Title: Mus musculus CCR4-NOT transcription complex subunit 6-like (Cnot6l) [Q8VEG6]

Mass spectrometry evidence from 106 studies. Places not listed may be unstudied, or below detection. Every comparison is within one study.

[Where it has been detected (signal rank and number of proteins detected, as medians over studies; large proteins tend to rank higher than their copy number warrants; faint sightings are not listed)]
- γδT17 cells [rank 1400 of 6100 (1 study)]
- MIN6 cells [rank 1900 of 8300 (1 study)]
- MII oocytes [rank 1600 of 5200 (2 studies, 860 to 2300)]
- late 1-cell embryo [rank 1600 of 5200 (2 studies, 820 to 2400)]
- muscle stem cells [rank 1700 of 5900 (2 studies, 340 to 3100)]
- late 2-cell embryo [rank 1700 of 5200 (2 studies, 900 to 2400)]
- mIMCD3 cells [rank 1900 of 5400 (1 study)]
- naive CD4+ T cells [rank 1800 of 4500 (1 study)]
- activated splenocytes [rank 2000 of 5000 (1 study)]
- cortex [rank 2500 of 6700 (1 study)]
- spleen T cells [rank 1800 of 3300 (1 study)]
- lymph node T cells [rank 2600 of 7000 (1 study)]
- Th17 cells [rank 2500 of 6000 (1 study)]
- T cells [rank 2700 of 6100 (3 studies, 2600 to 3300)]
- full-grown oocytes [rank 2400 of 4200 (1 study)]
- testis [rank 3600 of 8900 (2 studies, 3200 to 4100)]
- kidney [rank 3500 of 8200 (3 studies, 3200 to 5700)]
- B cells [rank 3300 of 6800 (2 studies, 3100 to 3500)]
- blood myeloid cells [rank 3200 of 6000 (1 study)]
- pancreatic islets [rank 3800 of 8400 (3 studies, 2500 to 4800)]
- Neuro-2a cells [rank 3600 of 7200 (2 studies, 2600 to 4500)]
- lung fibroblasts [rank 3600 of 7100 (1 study)]
- paw skin [rank 3600 of 6900 (2 studies, 3400 to 3900)]
- CD4+ T cells [rank 3800 of 7100 (7 studies, 2700 to 4700)]
- intestinal epithelial cells [rank 3800 of 7300 (1 study)]
- activated B cells [rank 4000 of 7800 (2 studies, 4000 to 4100)]
- hematopoietic progenitor cells [rank 3800 of 6600 (1 study)]
- lung [rank 4500 of 9100 (2 studies, 4300 to 4600)]
- thymus [rank 4200 of 7900 (2 studies, 3700 to 4700)]
- CD8+ T cells [rank 4000 of 6800 (9 studies, middle half 3700 to 4200)]
- glomeruli [rank 4800 of 9700 (1 study)]
- Th2 cells [rank 4200 of 7200 (2 studies, 3600 to 4800)]
- blood progenitor cells [rank 4500 of 8300 (1 study)]
- kidney glomerulus [rank 4700 of 8800 (1 study)]
- liver [rank 4400 of 7500 (8 studies, middle half 4000 to 4900)]
- AML cells [rank 3800 of 5600 (1 study)]
- spleen [rank 4600 of 8300 (5 studies, 3600 to 5800)]
- preosteoclasts [rank 3800 of 5600 (1 study)]
- primary myoblasts [rank 4000 of 6000 (1 study)]
- mini-oocytes [rank 4000 of 6000 (1 study)]
- spermatocytes [rank 4300 of 7000 (1 study)]
- ovary [rank 4600 of 7900 (1 study)]
- MutuDC cells [rank 4200 of 6400 (1 study)]
- podocytes [rank 4500 of 7400 (1 study)]
- bone marrow [rank 4600 of 7600 (2 studies, 4300 to 5000)]
- bone marrow-derived macrophages [rank 4200 of 6300 (5 studies, 3200 to 4800)]
- spinal cord macrophages [rank 4900 of 8400 (1 study)]
- spermatogonia [rank 4700 of 7300 (1 study)]
- embryonic fibroblasts [rank 4800 of 7700 (5 studies, 1800 to 5400)]
- pancreas [rank 4800 of 7400 (2 studies, 4400 to 5200)]
- bone marrow inflammatory monocytes [rank 4600 of 6700 (1 study)]
- retina [rank 4800 of 7300 (1 study)]
- brain [rank 5500 of 9400 (3 studies, 4200 to 6200)]
- ML-1 cells [rank 4800 of 7100 (1 study)]
- IMG microglial cells [rank 5200 of 8100 (1 study)]
- somites [rank 5000 of 7500 (1 study)]
- anterior presomitic mesoderm [rank 5100 of 7500 (1 study)]
- large intestine [rank 5000 of 7300 (1 study)]
- C2C12 cells [rank 5000 of 7200 (1 study)]
- B16-F10 cells [rank 5100 of 7400 (1 study)]
- posterior presomitic mesoderm [rank 5400 of 7800 (1 study)]
- BV-2 cells [rank 5700 of 8100 (1 study)]

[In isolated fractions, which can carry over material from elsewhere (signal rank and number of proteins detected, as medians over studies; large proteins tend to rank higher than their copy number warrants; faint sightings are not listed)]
- bone marrow, cytoplasm [rank 2300 of 8000 (1 study)]

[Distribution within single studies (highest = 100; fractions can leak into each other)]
- late 1-cell embryo 100, MII oocytes 97, late 2-cell embryo 92, 8-cell embryo 87, down to blastocyst 25

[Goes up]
- Eif4a1 knockout vs wild type, in splenic B cells from Cd23-cre mice activated for 24 h on CD40L-expressing feeder cells with IL-4: 2.7x (n=3)
- anti-CD40 + IL-4 (40 h) vs naive, in B cells purified from lymph nodes of adult C57BL/6 mice: 2.2x (n=3)
- IgE, IL-4 and IL-33 vs untreated, in cultured primary mouse mast cells: 1.6x (n=4)

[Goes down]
- activated vs naive, in primary B cells from mouse lymph nodes: 2.5x (n=3)
- Neisseria OMVs (50 µg/mL, 24 h) vs PBS, in mouse macrophages in culture: 1.6x (n=3)
- osmotic stress (sucrose 450 mosm/L, 24 h) vs control medium, both Bpgm knockdown, in mouse embryonic fibroblast (MEF) cells: 2.5x (n=5)
- Ndufs4 knockout vs non-targeting control, in allograft tumors of mouse melanoma cells grown in C57BL/6 mice: 1.8x (n=4)
- 4F mini-oocytes (day 21) vs in vivo fully grown oocytes, in oocyte-like cells (mini-oocytes) induced in culture from mouse embryonic stem cells vs fully grown oocytes collected from ovaries of mice: 3x (n=3)
- 8F mini-oocytes (day 21) vs in vivo fully grown oocytes, in oocyte-like cells (mini-oocytes) induced in culture from mouse embryonic stem cells vs fully grown oocytes collected from ovaries of mice: 2.4x (n=3)
- IFN-γ and LPS (24 h) vs untreated, in mouse RAW264.7 macrophage cell line: quantified only in M0 untreated (n=3, technical repeats)
- early diplotene vs late pachytene spermatocytes, in sorted male germ cells from mouse testis: 1.8x (n=3)

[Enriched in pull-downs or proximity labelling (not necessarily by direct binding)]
- FLAG-Egr1-uORF pull-down vs NIF control pull-down, without cLTP, in anti-FLAG pull-downs from cultured mouse primary neurons: quantified only in uORF basal (n=3)
- TurboID-TTP pull-down vs TurboID alone, both after LPS for 4 h, in streptavidin pull-downs of biotinylated proteins from mouse RAW264.7 macrophage cells expressing TurboID: 24x (n=3)
- TurboID-TTP pull-down vs TurboID alone, both after epoxomicin for 4 h, in streptavidin pull-downs of biotinylated proteins from mouse RAW264.7 macrophage cells expressing TurboID: 12x (n=3)